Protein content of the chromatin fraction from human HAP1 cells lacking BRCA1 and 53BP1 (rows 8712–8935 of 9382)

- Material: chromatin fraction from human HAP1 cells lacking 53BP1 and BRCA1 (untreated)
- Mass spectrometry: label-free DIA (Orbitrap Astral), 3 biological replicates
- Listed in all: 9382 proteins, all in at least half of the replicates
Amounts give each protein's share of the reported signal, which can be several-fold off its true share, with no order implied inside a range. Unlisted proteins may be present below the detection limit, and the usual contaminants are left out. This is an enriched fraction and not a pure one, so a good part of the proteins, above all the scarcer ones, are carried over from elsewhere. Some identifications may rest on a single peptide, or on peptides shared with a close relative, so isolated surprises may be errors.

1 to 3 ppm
- Protein ABHD14A (ABHD14A)	known location: cytoplasm and membrane
- Long-chain specific acyl-CoA dehydrogenase, mitochondrial (ACADL)	known location: mitochondrion
- 1-aminocyclopropane-1-carboxylate synthase-like protein 1 (ACCS)
- Actin-related protein 3B (ACTR3B)	known location: cytoplasm and cytoskeleton
- Adhesion G protein-coupled receptor E2 (ADGRE2)	known location: cell membrane and cell projection
- Adhesion G protein-coupled receptor L2 (ADGRL2)	known location: postsynaptic cell membrane
- Ankyrin repeat and LEM domain-containing protein 1 (ANKLE1)	known location: cytoplasm and nucleus
- Ankyrin repeat domain-containing protein 20B (ANKRD20A8P)
- Aryl hydrocarbon receptor nuclear translocator 2 (ARNT2)	known location: nucleus
- Ankyrin repeat and SOCS box protein 7 (ASB7)
- Single-strand DNA endonuclease ASTE1 (ASTE1)
- Cysteine protease ATG4D (ATG4D)	known location: cytoplasm and mitochondrion
- Beta-1,4-galactosyltransferase 2 (B4GALT2)	known location: Golgi
- Beta-secretase 1 (BACE1)	known location: cell membrane and Golgi
- Transcription factor IIIB 50 kDa subunit (BRF2)	known location: nucleus
- BTB/POZ domain-containing protein 9 (BTBD9)
- Protein C10 (C12orf57)	known location: cytoplasm
- UPF0547 protein C16orf87 (C16orf87)
- CDK5 and ABL1 enzyme substrate 1 (CABLES1)	known location: nucleus and cytoplasm
- Caspase recruitment domain-containing protein 19 (CARD19)	known location: nucleus and endoplasmic reticulum
- Caskin-1 (CASKIN1)	known location: cytoplasm
- G1/S-specific cyclin-E2 (CCNE2)	known location: nucleus
- OX-2 membrane glycoprotein (CD200)	known location: cell membrane
- Cyclin-dependent kinase-like 5 (CDKL5)	known location: nucleus and cytoplasm
- Cyclin-dependent kinase inhibitor 1C (CDKN1C)	known location: nucleus
- Centrosomal protein of 152 kDa (CEP152)	known location: cytoplasm and cytoskeleton
- Centrosomal protein of 164 kDa (CEP164)	known location: cytoplasm and cytoskeleton
- Centrosomal protein of 295 kDa (CEP295)	known location: cytoplasm and cytoskeleton
- Centrosomal protein CEP57L1 (CEP57L1)	known location: cytoplasm and cytoskeleton
- Centrosomal protein of 89 kDa (CEP89)	known location: cytoplasm and cytosol
- Carbohydrate sulfotransferase 12 (CHST12)	known location: Golgi
- Cbp/p300-interacting transactivator 1 (CITED1)	known location: nucleus and cytoplasm
- Circadian locomoter output cycles protein kaput (CLOCK)	known location: nucleus and cytoplasm
- CKLF-like MARVEL transmembrane domain-containing protein 8 (CMTM8)	known location: membrane and cytoplasm
- Contactin-associated protein-like 3B (CNTNAP3B/CNTNAP3)	known location: membrane
- Centrobin (CNTROB)	known location: cytoplasm and cytoskeleton
- Cytochrome c oxidase assembly factor 4 homolog, mitochondrial (COA4)	known location: mitochondrion
- Cytochrome c oxidase assembly protein COX18, mitochondrial (COX18)	known location: mitochondrion
- Alpha-crystallin A chain (CRYAA)	known location: cytoplasm and nucleus
- Cytochrome P450 2D6 (CYP2D6)	known location: endoplasmic reticulum and microsome membrane
- Dysbindin domain-containing protein 1 (DBNDD1)
- D site-binding protein (DBP)	known location: nucleus
- Differentially expressed in FDCP 8 homolog (DEF8)
- DENN domain-containing protein 1B (DENND1B)	known location: cytoplasm and cytosol
- Protein DGCR6L (DGCR6L)	known location: nucleus
- Dixin (DIXDC1)	known location: cell junction and focal adhesion
- Homeobox protein DLX-3 (DLX3)	known location: nucleus and cytoplasm
- Dynein axonemal heavy chain 8 (DNAH8)	known location: cytoplasm and cytoskeleton
- DnaJ homolog subfamily B member 9 (DNAJB9)	known location: endoplasmic reticulum
- DnaJ homolog subfamily C member 18 (DNAJC18)	known location: endoplasmic reticulum
- Dynein axonemal light chain 1 (DNAL1)	known location: cytoplasm and cytoskeleton
- Protein DOP1A (DOP1A)	known location: Golgi
- tRNA-uridine aminocarboxypropyltransferase 2 (DTWD2)	known location: cytoplasm and nucleus
- Dual specificity protein phosphatase 14 (DUSP14)
- Dual specificity tyrosine-phosphorylation-regulated kinase 2 (DYRK2)	known location: cytoplasm and nucleus
- Transcription factor E2F8 (E2F8)	known location: nucleus
- Ectonucleoside triphosphate diphosphohydrolase 4 (ENTPD4)	known location: cytoplasmic vesicle and autophagosome membrane
- Epidermal growth factor receptor kinase substrate 8-like protein 2 (EPS8L2)	known location: cytoplasm and cell projection
- Glutamate-rich protein 1 (ERICH1)
- ETS translocation variant 3 (ETV3)	known location: nucleus
- Fatty acid desaturase 3 (FADS3)	known location: endoplasmic reticulum
- Protein FAM161A (FAM161A)	known location: cytoplasm and cytoskeleton
- Protein FAM185A (FAM185A)
- Protein FAM83G (FAM83G)	known location: cytoplasm and cytosol
- Leucine repeat adapter protein 25 (FAM89B)	known location: cytoplasm and cell projection
- Protocadherin Fat 4 (FAT4)	known location: membrane
- F-box/LRR-repeat protein 17 (FBXL17)	known location: cytoplasm and nucleus
- F-box/WD repeat-containing protein 10 (FBXW10)
- Protein fem-1 homolog C (FEM1C/FEM1A)
- Fer-1-like protein 5 (FER1L5)	known location: cell membrane and membrane
- Leucine-rich repeat transmembrane protein FLRT2 (FLRT2)	known location: cell membrane and endoplasmic reticulum
- Forkhead box protein O3B (FOXO3B)	known location: cytoplasm and cytosol
- Galactoside alpha-(1,2)-fucosyltransferase 1 (FUT1)	known location: Golgi
- Fizzy-related protein homolog (FZR1)	known location: nucleus and cytoplasm
- Neutral alpha-glucosidase C (GANC)
- Glutathione hydrolase 1 proenzyme (GGT1)	known location: cell membrane
- Gap junction gamma-1 protein (GJC1)	known location: cell membrane and cell junction
- Zinc finger protein GLI4 (GLI4)	known location: nucleus
- Protein GUCD1 (GUCD1)
- Histone H1.5 (H1-5)	known location: nucleus and chromosome
- Very-long-chain (3R)-3-hydroxyacyl-CoA dehydratase 1 (HACD1)	known location: endoplasmic reticulum
- MTRF1L release factor glutamine methyltransferase (HEMK1)	known location: mitochondrion
- Probable E3 ubiquitin-protein ligase HERC6 (HERC6)	known location: cytoplasm and cytosol
- Zinc finger protein 40 (HIVEP1)	known location: nucleus and cytoplasm
- Homeobox protein Hox-A11 (HOXA11)	known location: nucleus
- Heat shock factor protein 2 (HSF2)	known location: cytoplasm and nucleus
- Serine protease HTRA1 (HTRA1)	known location: cell membrane and secreted
- DNA-binding protein inhibitor ID-3 (ID3)	known location: nucleus
- Intraflagellar transport-associated protein (IFTAP)
- Interleukin-6 receptor subunit beta (IL6ST)	known location: cell membrane and secreted
- INO80 complex subunit B (INO80B)	known location: nucleus and nucleolus
- Insulin-induced gene 2 protein (INSIG2)	known location: endoplasmic reticulum
- Protein inturned (INTU)	known location: cytoplasm and cell surface
- Junctional adhesion molecule B (JAM2)	known location: cell membrane and cell junction
- Juxtaposed with another zinc finger protein 1 (JAZF1)	known location: nucleus
- Jerky protein homolog (JRK)	known location: nucleus
- Protein moonraker (KIAA0753)	known location: cytoplasm and cytoskeleton
- E3 SUMO-protein ligase KIAA1586 (KIAA1586)
- KiSS-1 receptor (KISS1R)	known location: cell membrane
- Kelch-like protein 36 (KLHL36)
- KxDL motif-containing protein 1 (KXD1)	known location: lysosome
- Laminin subunit alpha-4 (LAMA4)	known location: secreted and extracellular space
- Protein lin-37 homolog (LIN37)
- Low-density lipoprotein receptor-related protein 11 (LRP11)	known location: membrane
- Low-density lipoprotein receptor-related protein 5 (LRP5)	known location: membrane and endoplasmic reticulum
- Macrophage immunometabolism regulator (MACIR)	known location: cytoplasm and cell projection
- Colorectal mutant cancer protein (MCC)	known location: cell membrane and cell projection
- E3 ubiquitin-protein ligase Mdm2 (MDM2)	known location: nucleus and nucleoplasm
- Mediator of RNA polymerase II transcription subunit 28 (MED28)	known location: nucleus and cytoplasm
- Mediator of RNA polymerase II transcription subunit 29 (MED29)	known location: nucleus
- Mediator of RNA polymerase II transcription subunit 31 (MED31)	known location: nucleus
- UNC93-like protein MFSD11 (MFSD11)	known location: membrane
- Migration and invasion-inhibitory protein (MIIP)
- Tectonic-like complex member MKS1 (MKS1)	known location: cytoplasm and cytoskeleton
- Mpv17-like protein (MPV17L)	known location: peroxisome
- Methionine-R-sulfoxide reductase B3 (MSRB3)	known location: endoplasmic reticulum and mitochondrion
- Mdm2-binding protein (MTBP)
- Transcription termination factor 2, mitochondrial (MTERF2)	known location: mitochondrion
- Phosphatidylinositol-3-phosphate phosphatase MTMR7 (MTMR7)	known location: cytoplasm and endomembrane system
- NADH dehydrogenase [ubiquinone] 1 alpha subcomplex subunit 3 (NDUFA3)	known location: mitochondrion
- NADH dehydrogenase [ubiquinone] 1 beta subcomplex subunit 1 (NDUFB1)	known location: mitochondrion
- Nuclear receptor subfamily 4 group A member 2 (NR4A2)	known location: cytoplasm and nucleus
- NXPE family member 3 (NXPE3)	known location: secreted
- Protein NYNRIN (NYNRIN)	known location: membrane
- Ornithine decarboxylase antizyme 2 (OAZ2)	known location: nucleus
- Overexpressed in colon carcinoma 1 protein (OCC1)
- Olfactomedin-like protein 2A (OLFML2A)	known location: secreted
- Oncostatin-M-specific receptor subunit beta (OSMR)	known location: membrane
- Membrane progestin receptor alpha (PAQR7)	known location: cell membrane
- Protocadherin-1 (PCDH1)	known location: cell junction and cell membrane
- Protocadherin alpha-C2 (PCDHAC2)	known location: cell membrane
- PiggyBac transposable element-derived protein 1 (PGBD1)
- p53-induced death domain-containing protein 1 (PIDD1)	known location: cytoplasm and nucleus
- Polycystin-2 (PKD2)	known location: cell projection and cilium membrane
- Plakophilin-3 (PKP3)	known location: nucleus and cell junction
- Phospholipase D1 (PLD1)	known location: cytoplasm and perinuclear region
- Calcium/calmodulin-dependent protein kinase type 1B (PNCK)	known location: cytoplasm and nucleus
- Paraneoplastic antigen-like protein 6A (PNMA6A)
- Podocalyxin-like protein 2 (PODXL2)	known location: membrane
- Inactive tyrosine-protein kinase PRAG1 (PRAG1)	known location: cytoplasm and cell junction
- Rab11 family-interacting protein 4 (RAB11FIP4)	known location: endosome and cytoplasm
- Ras association domain-containing protein 4 (RASSF4)
- RNA exonuclease 5 (REXO5)
- Regulator of G-protein signaling 12 (RGS12)	known location: nucleus and cytoplasm
- RING finger protein 11 (RNF11)	known location: early endosome and recycling endosome
- RING finger protein 145 (RNF145)	known location: endoplasmic reticulum
- E3 ubiquitin-protein ligase RNFT1 (RNFT1)	known location: endoplasmic reticulum
- Aminopeptidase RNPEPL1 (RNPEPL1)
- Protein Smaug homolog 1 (SAMD4A)	known location: cytoplasm and cell projection
- SANT and BTB domain regulator of class switch recombination (SANBR)
- Secretoglobin family 1D member 2 (SCGB1D2)	known location: secreted
- Succinate dehydrogenase assembly factor 4, mitochondrial (SDHAF4)	known location: mitochondrion
- Protein sidekick-1 (SDK1)	known location: cell membrane and synapse
- Semaphorin-3E (SEMA3E)	known location: secreted
- SH3 domain-binding glutamic acid-rich-like protein 2 (SH3BGRL2)	known location: nucleus
- Apoptosis regulatory protein Siva (SIVA1)	known location: cytoplasm and nucleus
- Homeobox protein SIX4 (SIX4)	known location: nucleus and cytoplasm
- Solute carrier family 23 member 2 (SLC23A2)	known location: cell membrane
- Mitochondrial glutathione transporter SLC25A40 (SLC25A40)	known location: mitochondrion
- Solute carrier family 26 member 6 (SLC26A6)	known location: cell membrane and apical cell membrane
- Long-chain fatty acid transport protein 6 (SLC27A6)	known location: cell membrane and sarcolemma
- Equilibrative nucleoside transporter 2 (SLC29A2)	known location: apical cell membrane and basolateral cell membrane
- Solute carrier family 2, facilitated glucose transporter member 3 (SLC2A3/SLC2A14)	known location: cell membrane and perikaryon
- Solute carrier family 2, facilitated glucose transporter member 4 (SLC2A4)	known location: cell membrane and endomembrane system
- Nucleotide sugar transporter SLC35B4 (SLC35B4)	known location: endoplasmic reticulum
- Solute carrier family 35 member F5 (SLC35F5)	known location: membrane
- Cationic amino acid transporter 2 (SLC7A2)	known location: cell membrane
- Solute carrier organic anion transporter family member 4A1 (SLCO4A1)	known location: cell membrane
- Transcription factor SOX-6 (SOX6)	known location: nucleus and cytoplasm
- Spermatogenesis-associated protein 13 (SPATA13)	known location: cytoplasm and cell projection
- Spermatogenesis-associated protein 2 (SPATA2)	known location: cytoplasm and nucleus
- Spermatogenesis-associated protein 2-like protein (SPATA2L)
- Sphingosine kinase 1 (SPHK1)	known location: cytoplasm and nucleus
- SLIT-ROBO Rho GTPase-activating protein 3 (SRGAP3)
- Putative protein FAM10A4 (ST13P4)	known location: cytoplasm
- Serine/threonine-protein kinase 17B (STK17B)	known location: nucleus and cell membrane
- Stomatin-like protein 1 (STOML1)	known location: membrane and late endosome membrane
- Tafazzin (TAFAZZIN)	known location: mitochondrion and cytoplasm
- Transport and Golgi organization protein 2 homolog (TANGO2)	known location: cytoplasm and mitochondrion
- AP-4 complex accessory subunit Tepsin (TEPSIN)	known location: Golgi and cytoplasmic vesicle
- Dual specificity testis-specific protein kinase 2 (TESK2)	known location: nucleus
- Thrombospondin-2 (THBS2)
- Thyroid hormone receptor alpha (THRA)	known location: nucleus and cytoplasm
- Tight junction protein ZO-3 (TJP3)	known location: cell membrane and cell junction
- Transmembrane and coiled-coil domains protein 2 (TMCC2/TMCC3)	known location: endoplasmic reticulum
- Transmembrane protein 168 (TMEM168)	known location: nucleus
- Transmembrane protein 183A (TMEM183A)	known location: membrane
- Transmembrane protein 222 (TMEM222)	known location: membrane and cell projection
- Transmembrane protein 248 (TMEM248)	known location: membrane
- Thymosin beta-10 (TMSB10)	known location: cytoplasm and cytoskeleton
- Mitochondrial import receptor subunit TOM5 homolog (TOMM5)	known location: mitochondrion
- E3 ubiquitin-protein ligase TRIM62 (TRIM62)	known location: cytoplasm
- Transient receptor potential cation channel subfamily V member 4 (TRPV4)	known location: cell membrane and apical cell membrane
- E3 ubiquitin-protein ligase TTC3 (TTC3)	known location: nucleus and cytoplasm
- Tetratricopeptide repeat protein 32 (TTC32)
- Tetratricopeptide repeat protein 39B (TTC39B)
- Alpha-tocopherol transfer protein (TTPA)	known location: cytoplasm
- Taurine up-regulated 1 protein (TUG1)	known location: nucleus and mitochondrion
- Tyrosine-protein kinase receptor TYRO3 (TYRO3)	known location: cell membrane
- Ubiquitin-conjugating enzyme E2 E1 (UBE2E1)	known location: nucleus
- Ubiquitin-like protein 3 (UBL3)	known location: cell membrane
- Ubiquitin carboxyl-terminal hydrolase 31 (USP31)
- Transcription cofactor vestigial-like protein 4 (VGLL4)	known location: nucleus
- Vacuolar protein sorting-associated protein 37D (VPS37D)	known location: late endosome membrane
- WD repeat and FYVE domain-containing protein 2 (WDFY2)	known location: endosome and early endosome
- WW domain-containing transcription regulator protein 1 (WWTR1)	known location: nucleus and cytoplasm
- Zinc finger CCCH domain-containing protein 3 (ZC3H3)	known location: nucleus
- Palmitoyltransferase ZDHHC14 (ZDHHC14)	known location: endoplasmic reticulum and Golgi
- Zinc finger protein 64 (ZFP64)	known location: nucleus
- Zinc fingers and homeoboxes protein 1, isoform 2 (ZHX1-C8orf76/C8orf76)
- Zinc finger matrin-type protein 5 (ZMAT5)	known location: nucleus
- Zinc finger MYM-type protein 5 (ZMYM5)	known location: nucleus
- Zinc finger protein 124 (ZNF124)	known location: nucleus
- Zinc finger protein 202 (ZNF202)	known location: nucleus
- Zinc finger protein 227 (ZNF227)	known location: nucleus
- Zinc finger protein 268 (ZNF268)	known location: nucleus and cytoplasm
- Zinc finger protein 273 (ZNF273)	known location: nucleus
- Zinc finger protein 48 (ZNF48)	known location: nucleus
- Zinc finger protein 620 (ZNF620)	known location: nucleus
- Zinc finger protein 669 (ZNF669)	known location: nucleus
- Zinc finger protein 696 (ZNF696)	known location: nucleus
- Zinc finger protein 761 (ZNF761)	known location: nucleus
- Zinc finger protein 827 (ZNF827)	known location: nucleus and chromosome
- Zinc finger SWIM domain-containing protein 1 (ZSWIM1)